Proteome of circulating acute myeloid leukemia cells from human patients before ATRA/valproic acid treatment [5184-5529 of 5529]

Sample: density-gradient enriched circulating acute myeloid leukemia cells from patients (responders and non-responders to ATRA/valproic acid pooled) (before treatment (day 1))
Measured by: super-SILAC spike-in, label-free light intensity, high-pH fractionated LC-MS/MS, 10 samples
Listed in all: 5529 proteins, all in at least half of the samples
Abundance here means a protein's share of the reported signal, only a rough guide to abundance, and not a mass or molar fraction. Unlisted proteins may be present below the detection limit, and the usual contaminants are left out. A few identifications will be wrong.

| symbol | protein name | abundance (ppm) |
| --- | --- | --- |
| ARHGAP18 | Rho GTPase-activating protein 18 | 0.99 |
| MAP2K4 | Dual specificity mitogen-activated protein kinase kinase 4 | 0.99 |
| PPP1R12C | Protein phosphatase 1 regulatory subunit 12C | 0.99 |
| CD70 | CD70 antigen | 0.98 |
| UBN1 | Ubinuclein-1 | 0.98 |
| TLR6 | Toll-like receptor 6 | 0.98 |
| PI4KB | Phosphatidylinositol 4-kinase beta | 0.98 |
| SIRT6 | NAD-dependent protein deacylase sirtuin-6 | 0.98 |
| RRM2B | Ribonucleoside-diphosphate reductase subunit M2 B | 0.97 |
| STK17B | Serine/threonine-protein kinase 17B | 0.97 |
| PARG | Poly(ADP-ribose) glycohydrolase | 0.97 |
| SUMF1 | Formylglycine-generating enzyme | 0.97 |
| CNNM3 | Metal transporter CNNM3 | 0.96 |
| NT5DC2 | 5'-nucleotidase domain-containing protein 2 | 0.96 |
| ZC3H7B | Zinc finger CCCH domain-containing protein 7B | 0.96 |
| PSMG4 | Proteasome assembly chaperone 4 | 0.96 |
| SLC25A35 | Solute carrier family 25 member 35 | 0.96 |
| HPDL | 4-hydroxyphenylpyruvate dioxygenase-like protein | 0.96 |
| SLC25A32 | Solute carrier family 25 member 32 | 0.96 |
| CFAP298 | Cilia- and flagella-associated protein 298 | 0.95 |
| SIN3B | Paired amphipathic helix protein Sin3b | 0.95 |
| VPS37A | Vacuolar protein sorting-associated protein 37A | 0.95 |
| AK6 | Adenylate kinase isoenzyme 6 | 0.95 |
| USP11 | Ubiquitin carboxyl-terminal hydrolase 11 | 0.95 |
| FAR2 | Fatty acyl-CoA reductase 2 | 0.94 |
| SAMD9L | Sterile alpha motif domain-containing protein 9-like | 0.94 |
| NXT1 | NTF2-related export protein 1 | 0.93 |
| JMJD1C | Probable JmjC domain-containing histone demethylation protein 2C | 0.93 |
| SLC25A4 | ADP/ATP translocase 1 | 0.93 |
| NIN | Ninein | 0.93 |
| PDSS2 | All trans-polyprenyl-diphosphate synthase PDSS2 | 0.93 |
| PALS2 | Protein PALS2 | 0.93 |
| GINS2 | DNA replication complex GINS protein PSF2 | 0.92 |
| SENP1 | Sentrin-specific protease 1 | 0.92 |
| PIBF1 | Progesterone-induced-blocking factor 1 | 0.92 |
| ZNF706 | Zinc finger protein 706 | 0.92 |
| ARRDC1 | Arrestin domain-containing protein 1 | 0.92 |
| C1orf50 | Uncharacterized protein C1orf50 | 0.91 |
| COG6 | Conserved oligomeric Golgi complex subunit 6 | 0.9 |
| ANKRD17 | Ankyrin repeat domain-containing protein 17 | 0.9 |
| TRMU | Mitochondrial tRNA-specific 2-thiouridylase 1 | 0.9 |
| GTPBP2 | GTP-binding protein 2 | 0.89 |
| DHX35 | Probable ATP-dependent RNA helicase DHX35 | 0.89 |
| AKT2 | RAC-beta serine/threonine-protein kinase | 0.89 |
| CD320 | CD320 antigen | 0.89 |
| PBX2 | Pre-B-cell leukemia transcription factor 2 | 0.89 |
| CNOT6L | CCR4-NOT transcription complex subunit 6-like | 0.89 |
| RGS14 | Regulator of G-protein signaling 14 | 0.89 |
| ITGB7 | Integrin beta-7 | 0.89 |
| QSOX2 | Sulfhydryl oxidase 2 | 0.89 |
| SEMA4D | Semaphorin-4D | 0.89 |
| DIPK2A | Divergent protein kinase domain 2A | 0.88 |
| ATRN | Attractin | 0.88 |
| GP5 | Platelet glycoprotein V | 0.88 |
| OARD1 | ADP-ribose glycohydrolase OARD1 | 0.88 |
| RASGRP4 | RAS guanyl-releasing protein 4 | 0.87 |
| HRG | Histidine-rich glycoprotein | 0.87 |
| NF1 | Neurofibromin | 0.87 |
| DSCC1 | Sister chromatid cohesion protein DCC1 | 0.87 |
| ERCC6 | DNA excision repair protein ERCC-6 | 0.86 |
| TENT2 | Poly(A) RNA polymerase GLD2 | 0.86 |
| INIP | SOSS complex subunit C | 0.86 |
| TBC1D10B | TBC1 domain family member 10B | 0.86 |
| MTM1 | Myotubularin | 0.86 |
| REXO4 | RNA exonuclease 4 | 0.85 |
| E2F4 | Transcription factor E2F4 | 0.85 |
| FTSJ1 | tRNA (cytidine(32)/guanosine(34)-2'-O)-methyltransferase | 0.85 |
| SERINC3 | Serine incorporator 3 | 0.85 |
| ARNT | Aryl hydrocarbon receptor nuclear translocator | 0.85 |
| SNX4 | Sorting nexin-4 | 0.85 |
| FBXL20 | F-box/LRR-repeat protein 20 | 0.85 |
| AGTPBP1 | Cytosolic carboxypeptidase 1 | 0.85 |
| DDX60L | Probable ATP-dependent RNA helicase DDX60-like | 0.84 |
| FBXL6 | F-box/LRR-repeat protein 6 | 0.84 |
| ZNF768 | Zinc finger protein 768 | 0.84 |
| RIOK1 | Serine/threonine-protein kinase RIO1 | 0.84 |
| ATR | Serine/threonine-protein kinase ATR | 0.83 |
| KIF21B | Kinesin-like protein KIF21B | 0.83 |
| SLBP | Histone RNA hairpin-binding protein | 0.83 |
| KIAA1143 | Uncharacterized protein KIAA1143 | 0.83 |
| CDC123 | Translation initiation factor eIF2 assembly protein | 0.83 |
| CYB5R4 | Cytochrome b5 reductase 4 | 0.82 |
| TAX1BP3 | Tax1-binding protein 3 | 0.82 |
| TNRC18 | Trinucleotide repeat-containing gene 18 protein | 0.82 |
| PANK4 | 4'-phosphopantetheine phosphatase | 0.82 |
| TADA2B | Transcriptional adapter 2-beta | 0.81 |
| KIF22 | Kinesin-like protein KIF22 | 0.81 |
| MTFMT | Methionyl-tRNA formyltransferase, mitochondrial | 0.81 |
| ATP1B1 | Sodium/potassium-transporting ATPase subunit beta-1 | 0.81 |
| RNF123 | E3 ubiquitin-protein ligase RNF123 | 0.81 |
| CHTF18 | Chromosome transmission fidelity protein 18 homolog | 0.8 |
| DCP1B | mRNA-decapping enzyme 1B | 0.8 |
| ALDH1L2 | Mitochondrial 10-formyltetrahydrofolate dehydrogenase | 0.8 |
| TSC22D4 | TSC22 domain family protein 4 | 0.8 |
| ARHGAP26 | Rho GTPase-activating protein 26 | 0.8 |
| SHTN1 | Shootin-1 | 0.8 |
| SPC24 | Kinetochore protein Spc24 | 0.8 |
| RAD54L2 | Helicase ARIP4 | 0.79 |
| ZGPAT | Zinc finger CCCH-type with G patch domain-containing protein | 0.79 |
| RNASEL | 2-5A-dependent ribonuclease | 0.79 |
| SMYD3 | Histone-lysine N-methyltransferase SMYD3 | 0.79 |
| ZCRB1 | Zinc finger CCHC-type and RNA-binding motif-containing protein 1 | 0.78 |
| TBC1D2B | TBC1 domain family member 2B | 0.78 |
| SS18L2 | SS18-like protein 2 | 0.78 |
| SLC43A1 | Large neutral amino acids transporter small subunit 3 | 0.78 |
| UBFD1 | Ubiquitin domain-containing protein UBFD1 | 0.78 |
| SPC25 | Kinetochore protein Spc25 | 0.78 |
| RPP25L | Ribonuclease P protein subunit p25-like protein | 0.77 |
| NRROS | Transforming growth factor beta activator LRRC33 | 0.77 |
| KLC4 | Kinesin light chain 4 | 0.77 |
| AFG2B | ATPase family gene 2 protein homolog B | 0.77 |
| SQLE | Squalene monooxygenase | 0.76 |
| QPCTL | Glutaminyl-peptide cyclotransferase-like protein | 0.76 |
| ZNFX1 | NFX1-type zinc finger-containing protein 1 | 0.75 |
| ATP13A3 | Polyamine-transporting ATPase 13A3 | 0.75 |
| RFK | Riboflavin kinase | 0.75 |
| FBP2 | Fructose-1,6-bisphosphatase isozyme 2 | 0.74 |
| IFT25 | Intraflagellar transport protein 25 homolog | 0.74 |
| PITPNA | Phosphatidylinositol transfer protein alpha isoform | 0.74 |
| MORF4L2 | Mortality factor 4-like protein 2 | 0.74 |
| MAP1LC3B/MAP1LC3B2/MAP1LC3A | Microtubule-associated protein 1 light chain 3 beta | 0.73 |
| RNFT1 | E3 ubiquitin-protein ligase RNFT1 | 0.73 |
| GEMIN6 | Gem-associated protein 6 | 0.73 |
| TLK1 | Serine/threonine-protein kinase tousled-like 1 | 0.73 |
| ABCC4 | ATP-binding cassette sub-family C member 4 | 0.73 |
| LCAT | Phosphatidylcholine-sterol acyltransferase | 0.73 |
| PMS2 | Mismatch repair endonuclease PMS2 | 0.72 |
| TRAPPC12 | Trafficking protein particle complex subunit 12 | 0.72 |
| SPRYD3 | SPRY domain-containing protein 3 | 0.71 |
| REEP6 | Receptor expression-enhancing protein 6 | 0.7 |
| NT5C3A | Cytosolic 5'-nucleotidase 3A | 0.7 |
| FBXO45 | F-box/SPRY domain-containing protein 1 | 0.7 |
| BAG3 | BAG family molecular chaperone regulator 3 | 0.7 |
| TGS1 | Trimethylguanosine synthase | 0.7 |
| KANSL1 | KAT8 regulatory NSL complex subunit 1 | 0.7 |
| GPHN | Gephyrin | 0.7 |
| BET1L | BET1-like protein | 0.7 |
| LENG1 | Leukocyte receptor cluster member 1 | 0.69 |
| MCPH1 | Microcephalin | 0.69 |
| SHARPIN | Sharpin | 0.69 |
| GPATCH1 | G patch domain-containing protein 1 | 0.69 |
| FCHSD2 | F-BAR and double SH3 domains protein 2 | 0.69 |
| TIMM21 | Mitochondrial import inner membrane translocase subunit Tim21 | 0.69 |
| TCF20 | Transcription factor 20 | 0.69 |
| PPP2R5E | Serine/threonine-protein phosphatase 2A 56 kDa regulatory subunit epsilon isoform | 0.69 |
| FNDC3B | Fibronectin type III domain-containing protein 3B | 0.69 |
| C17orf75 | Protein Njmu-R1 | 0.68 |
| ATXN7L3B | Ataxin-7-like protein 3B | 0.68 |
| CCZ1/CCZ1B | Vacuolar fusion protein CCZ1 homolog | 0.68 |
| CISD3 | CDGSH iron-sulfur domain-containing protein 3, mitochondrial | 0.67 |
| ESRRA | Steroid hormone receptor ERR1 | 0.67 |
| MCRS1 | Microspherule protein 1 | 0.67 |
| MARCHF6 | E3 ubiquitin-protein ligase MARCHF6 | 0.66 |
| STARD7 | StAR-related lipid transfer protein 7, mitochondrial | 0.66 |
| ABHD5 | 1-acylglycerol-3-phosphate O-acyltransferase ABHD5 | 0.66 |
| IRAK1 | Interleukin-1 receptor-associated kinase 1 | 0.66 |
| SMYD5 | Protein-lysine N-trimethyltransferase SMYD5 | 0.65 |
| FBXW11/BTRC | F-box/WD repeat-containing protein 11 | 0.65 |
| CALD1 | Caldesmon | 0.65 |
| OGFOD2 | 2-oxoglutarate and iron-dependent oxygenase domain-containing protein 2 | 0.65 |
| ZDHHC20 | Palmitoyltransferase ZDHHC20 | 0.65 |
| AVEN | Cell death regulator Aven | 0.65 |
| DENND4B | DENN domain-containing protein 4B | 0.64 |
| RNF5 | E3 ubiquitin-protein ligase RNF5 | 0.64 |
| THG1L | Probable tRNA(His) guanylyltransferase | 0.64 |
| COL6A3 | Collagen alpha-3(VI) chain | 0.63 |
| PRPF40B | Pre-mRNA-processing factor 40 homolog B | 0.63 |
| CHST12 | Carbohydrate sulfotransferase 12 | 0.63 |
| RICTOR | Rapamycin-insensitive companion of mTOR | 0.63 |
| PGM3 | Phosphoacetylglucosamine mutase | 0.63 |
| ARHGAP35 | Rho GTPase-activating protein 35 | 0.63 |
| LIN9 | Protein lin-9 homolog | 0.63 |
| AIG1 | Androgen-induced gene 1 protein | 0.63 |
| MSTO1 | Protein misato homolog 1 | 0.62 |
| RTN2 | Reticulon-2 | 0.62 |
| DHX58 | ATP-dependent RNA helicase DHX58 | 0.62 |
| UBR1 | E3 ubiquitin-protein ligase UBR1 | 0.62 |
| BAD | Bcl2-associated agonist of cell death | 0.62 |
| TTC33 | Tetratricopeptide repeat protein 33 | 0.61 |
| HAUS8 | HAUS augmin-like complex subunit 8 | 0.61 |
| LTN1 | E3 ubiquitin-protein ligase listerin | 0.61 |
| SRA1 | Steroid receptor RNA activator 1 | 0.6 |
| ZFYVE19 | Abscission/NoCut checkpoint regulator | 0.6 |
| MON1B | Vacuolar fusion protein MON1 homolog B | 0.6 |
| MAPK12 | Mitogen-activated protein kinase 12 | 0.6 |
| NFRKB | Nuclear factor related to kappa-B-binding protein | 0.6 |
| PRMT9 | Protein arginine N-methyltransferase 9 | 0.59 |
| PRR3 | Proline-rich protein 3 | 0.59 |
| CEP135 | Centrosomal protein of 135 kDa | 0.58 |
| BLTP3B | Bridge-like lipid transfer protein family member 3B | 0.58 |
| SOWAHD | Ankyrin repeat domain-containing protein SOWAHD | 0.58 |
| PLCB3 | 1-phosphatidylinositol 4,5-bisphosphate phosphodiesterase beta-3 | 0.58 |
| LZTFL1 | Leucine zipper transcription factor-like protein 1 | 0.58 |
| CCDC25 | Coiled-coil domain-containing protein 25 | 0.58 |
| TMEM161A | Transmembrane protein 161A | 0.57 |
| SKAP1 | Src kinase-associated phosphoprotein 1 | 0.57 |
| SPINDOC | Spindlin interactor and repressor of chromatin-binding protein | 0.57 |
| RNF167 | E3 ubiquitin-protein ligase RNF167 | 0.57 |
| RAPGEF1 | Rap guanine nucleotide exchange factor 1 | 0.56 |
| PREPL | Prolyl endopeptidase-like | 0.56 |
| NMRAL1 | NmrA-like family domain-containing protein 1 | 0.56 |
| ATP2C1 | Calcium-transporting ATPase type 2C member 1 | 0.56 |
| TRIM11 | E3 ubiquitin-protein ligase TRIM11 | 0.55 |
| FASTKD1 | FAST kinase domain-containing protein 1, mitochondrial | 0.55 |
| TNFSF13B | Tumor necrosis factor ligand superfamily member 13B | 0.55 |
| SCAI | Protein SCAI | 0.55 |
| SLC29A3 | Equilibrative nucleoside transporter 3 | 0.54 |
| CARMIL2 | Capping protein, Arp2/3 and myosin-I linker protein 2 | 0.54 |
| IFRD2 | Interferon-related developmental regulator 2 | 0.53 |
| UNC119B | Protein unc-119 homolog B | 0.53 |
| BRAP | BRCA1-associated protein | 0.53 |
| MTERF4 | Transcription termination factor 4, mitochondrial | 0.53 |
| CEPT1 | Choline/ethanolaminephosphotransferase 1 | 0.53 |
| TLE4/TLE1 | Transducin-like enhancer protein 4 | 0.53 |
| PLXND1 | Plexin-D1 | 0.52 |
| RPUSD4 | Pseudouridylate synthase RPUSD4, mitochondrial | 0.52 |
| RELCH | RAB11-binding protein RELCH | 0.52 |
| TIGAR | Fructose-2,6-bisphosphatase TIGAR | 0.52 |
| SLC8A1 | Sodium/calcium exchanger 1 | 0.52 |
| ZFP36L2 | mRNA decay activator protein ZFP36L2 | 0.52 |
| AFF1 | AF4/FMR2 family member 1 | 0.51 |
| CENPQ | Centromere protein Q | 0.51 |
| AGAP3 | Arf-GAP with GTPase, ANK repeat and PH domain-containing protein 3 | 0.51 |
| SNUPN | Snurportin-1 | 0.51 |
| DGCR8 | Microprocessor complex subunit DGCR8 | 0.51 |
| MTO1 | 5-taurinomethyluridine-[tRNA] synthase subunit MTO1, mitochondrial | 0.5 |
| VPS37C | Vacuolar protein sorting-associated protein 37C | 0.5 |
| PIGG | GPI ethanolamine phosphate transferase 2, catalytic subunit | 0.5 |
| SHPK | Sedoheptulokinase | 0.5 |
| CTDNEP1 | CTD nuclear envelope phosphatase 1 | 0.5 |
| FUT8 | Alpha-(1,6)-fucosyltransferase | 0.5 |
| STEAP3 | Metalloreductase STEAP3 | 0.5 |
| USP25 | Ubiquitin carboxyl-terminal hydrolase 25 | 0.5 |
| MTFP1 | Mitochondrial fission process protein 1 | 0.49 |
| L3MBTL3 | Lethal(3)malignant brain tumor-like protein 3 | 0.49 |
| ZFHX3 | Zinc finger homeobox protein 3 | 0.48 |
| NFX1 | Transcriptional repressor NF-X1 | 0.48 |
| LTV1 | Protein LTV1 homolog | 0.48 |
| SIL1 | Nucleotide exchange factor SIL1 | 0.48 |
| BLTP2 | Bridge-like lipid transfer protein family member 2 | 0.48 |
| PACC1 | Proton-activated chloride channel | 0.48 |
| DENND4C | DENN domain-containing protein 4C | 0.48 |
| ELL | RNA polymerase II elongation factor ELL | 0.47 |
| TPX2 | Targeting protein for Xklp2 | 0.47 |
| AP4S1 | AP-4 complex subunit sigma-1 | 0.47 |
| NME4 | Nucleoside diphosphate kinase, mitochondrial | 0.46 |
| NRBF2 | Nuclear receptor-binding factor 2 | 0.46 |
| SMG5 | Nonsense-mediated mRNA decay factor SMG5 | 0.46 |
| KLHL36 | Kelch-like protein 36 | 0.46 |
| CHMP2B | Charged multivesicular body protein 2b | 0.45 |
| TMEM120A | Transmembrane protein 120A | 0.45 |
| GSE1 | Genetic suppressor element 1 | 0.44 |
| GGPS1 | Geranylgeranyl pyrophosphate synthase | 0.44 |
| METTL17 | Ribosome assembly protein METTL17, mitochondrial | 0.44 |
| RSPRY1 | RING finger and SPRY domain-containing protein 1 | 0.44 |
| MADD | MAP kinase-activating death domain protein | 0.44 |
| CCDC88C | Protein Daple | 0.44 |
| POFUT2 | GDP-fucose protein O-fucosyltransferase 2 | 0.44 |
| LARP4 | La-related protein 4 | 0.43 |
| TYMS | Thymidylate synthase | 0.43 |
| HAUS5 | HAUS augmin-like complex subunit 5 | 0.42 |
| ZBED1 | E3 SUMO-protein ligase ZBED1 | 0.42 |
| KLF13 | Krueppel-like factor 13 | 0.42 |
| LIMA1 | LIM domain and actin-binding protein 1 | 0.42 |
| FLYWCH2 | FLYWCH family member 2 | 0.42 |
| BANP | Protein BANP | 0.41 |
| MAP3K4 | Mitogen-activated protein kinase kinase kinase 4 | 0.41 |
| FHL3 | Four and a half LIM domains protein 3 | 0.41 |
| MRPS33 | Small ribosomal subunit protein mS33 | 0.41 |
| CAPN15 | Calpain-15 | 0.39 |
| TTI2 | TELO2-interacting protein 2 | 0.38 |
| GOLGA8N/GOLGA8O/GOLGA8R | Golgin subfamily A member 8N | 0.38 |
| TWF1 | Twinfilin-1 | 0.38 |
| TRPC6 | Short transient receptor potential channel 6 | 0.37 |
| SCARB1 | Scavenger receptor class B member 1 | 0.37 |
| IPO13 | Importin-13 | 0.37 |
| CCNB1 | G2/mitotic-specific cyclin-B1 | 0.37 |
| KIAA0930 | Uncharacterized protein KIAA0930 | 0.37 |
| NOB1 | RNA-binding protein NOB1 | 0.36 |
| SUPT20H | Transcription factor SPT20 homolog | 0.36 |
| CRCP | DNA-directed RNA polymerase III subunit RPC9 | 0.36 |
| DCTN5 | Dynactin subunit 5 | 0.35 |
| PTGR2 | Prostaglandin reductase 2 | 0.35 |
| GTSF1 | Gametocyte-specific factor 1 | 0.35 |
| SREK1IP1 | Protein SREK1IP1 | 0.35 |
| MAP2K7 | Dual specificity mitogen-activated protein kinase kinase 7 | 0.34 |
| PEX6 | Peroxisomal ATPase PEX6 | 0.34 |
| PANK2 | Pantothenate kinase 2, mitochondrial | 0.34 |
| SENP6 | Sentrin-specific protease 6 | 0.34 |
| OPTN | Optineurin | 0.34 |
| OGFOD1 | Prolyl 3-hydroxylase OGFOD1 | 0.34 |
| FADS1 | Acyl-CoA (8-3)-desaturase | 0.33 |
| MTMR6 | Phosphatidylinositol-3,5-bisphosphate 3-phosphatase MTMR6 | 0.33 |
| KMT2D | Histone-lysine N-methyltransferase 2D | 0.33 |
| OBSCN | Obscurin | 0.33 |
| MYPOP | Myb-related transcription factor, partner of profilin | 0.33 |
| ALKBH4 | Alpha-ketoglutarate-dependent dioxygenase alkB homolog 4 | 0.32 |
| ST3GAL4 | CMP-N-acetylneuraminate-beta-galactosamide-alpha-2,3-sialyltransferase 4 | 0.31 |
| RANBP6 | Ran-binding protein 6 | 0.31 |
| MED28 | Mediator of RNA polymerase II transcription subunit 28 | 0.3 |
| NAT1 | Arylamine N-acetyltransferase 1 | 0.3 |
| HYAL3 | Hyaluronidase-3 | 0.3 |
| PTRH1 | Peptidyl-tRNA hydrolase | 0.3 |
| TAOK1 | Serine/threonine-protein kinase TAO1 | 0.29 |
| SYNRG | Synergin gamma | 0.29 |
| ZKSCAN1 | Zinc finger protein with KRAB and SCAN domains 1 | 0.29 |
| TWNK | Twinkle mtDNA helicase | 0.29 |
| PUDP | Pseudouridine-5'-phosphatase | 0.29 |
| ALAS1 | 5-aminolevulinate synthase, non-specific, mitochondrial | 0.29 |
| ADAM15 | Disintegrin and metalloproteinase domain-containing protein 15 | 0.28 |
| TNKS1BP1 | 182 kDa tankyrase-1-binding protein | 0.28 |
| NRGN | Neurogranin | 0.28 |
| DHFR | Dihydrofolate reductase | 0.28 |
| PEAK3 | Protein PEAK3 | 0.28 |
| XXYLT1 | Xyloside xylosyltransferase 1 | 0.27 |
| GPAM | Glycerol-3-phosphate acyltransferase 1, mitochondrial | 0.27 |
| GFI1 | Zinc finger protein Gfi-1 | 0.27 |
| PIGO | GPI ethanolamine phosphate transferase 3, catalytic subunit | 0.27 |
| MMP14 | Matrix metalloproteinase-14 | 0.27 |
| TSC1 | Hamartin | 0.26 |
| UBE2S | Ubiquitin-conjugating enzyme E2 S | 0.26 |
| NR2C2AP | Nuclear receptor 2C2-associated protein | 0.25 |
| RASSF1 | Ras association domain-containing protein 1 | 0.25 |
| VAV3 | Guanine nucleotide exchange factor VAV3 | 0.25 |
| KDM4C | Lysine-specific demethylase 4C | 0.24 |
| YES1 | Tyrosine-protein kinase Yes | 0.24 |
| HNMT | Histamine N-methyltransferase | 0.24 |
| VAV2 | Guanine nucleotide exchange factor VAV2 | 0.24 |
| NARF | Nuclear prelamin A recognition factor | 0.23 |
| CBS | Cystathionine beta-synthase | 0.23 |
| TK1 | Thymidine kinase, cytosolic | 0.23 |
| FANCD2 | Fanconi anemia group D2 protein | 0.21 |
| TMOD1 | Tropomodulin-1 | 0.19 |
| NAB2 | NGFI-A-binding protein 2 | 0.17 |
| PASK | PAS domain-containing serine/threonine-protein kinase | 0.17 |
| MND1 | Meiotic nuclear division protein 1 homolog | 0.16 |
| CPA4 | Carboxypeptidase A4 | 0.14 |
| GPNMB | Transmembrane glycoprotein NMB | 0.14 |
| SDSL | Serine dehydratase-like | 0.14 |
| ELP5 | Elongator complex protein 5 | 0.13 |
| GRPEL2 | GrpE protein homolog 2, mitochondrial | 0.13 |
| CIT | Citron Rho-interacting kinase | 0.13 |
| SLC2A9 | Solute carrier family 2, facilitated glucose transporter member 9 | 0.11 |
| SATB2 | DNA-binding protein SATB2 | 0.1 |
| PRUNE1 | Exopolyphosphatase PRUNE1 | 0.081 |
| AEBP2 | Zinc finger protein AEBP2 | 0.07 |